PP_2187 Universal stress protein family in Pseudomonas putida

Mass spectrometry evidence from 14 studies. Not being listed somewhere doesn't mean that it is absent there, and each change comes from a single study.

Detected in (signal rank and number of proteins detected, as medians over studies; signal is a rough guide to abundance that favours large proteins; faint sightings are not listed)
- cultured cells — no. 420 of 2000 (14 studies, middle half 240 to 640)

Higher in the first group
- glucose with acetate vs glucose alone [Pseudomonas putida KT2440 wild-type strain cultures]: 2x (n=3)
- evolved strain LSM1 vs parental strain JE3692, both in glucose minimal medium [cells of engineered Pseudomonas putida KT2440 strains]: 10x (n=4)

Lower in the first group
- p-coumarate added to D-alanine and L-malate vs D-alanine and L-malate alone [engineered Pseudomonas putida KT2440 strain grown in M9 minimal medium]: 1.9x (n=3)
- isoprenol vs no isoprenol [Pseudomonas putida KT2440 strain HGL0496 cultured in M9 glucose medium]: 5.5x (n=3)
- isoprenol vs no isoprenol [Pseudomonas putida KT2440 strain HGL0500 cultured in M9 glucose medium]: 10x (n=3)
- isoprenol vs no isoprenol [Pseudomonas putida KT2440 strain HGL0640 cultured in M9 glucose medium]: 1.5x (n=3)
- CRISPRi PP_0368+PP_0528+PP_0812 vs control strain [Pseudomonas putida KT2440 CRISPRi strains engineered for isoprenol production]: 2.8x (n=3)
- acetate-evolved clone vs parental strain, both grown in 100 mM acetate [genome-reduced Pseudomonas putida KT2440 SEM1.4 cells grown on acetate minimal medium]: 3.7x (n=4)
- gacA E197K and fabB L77P double mutant vs parental strain, both grown in 100 mM acetate [genome-reduced Pseudomonas putida KT2440 SEM1.4 cells grown on acetate minimal medium]: 3.5x (n=4)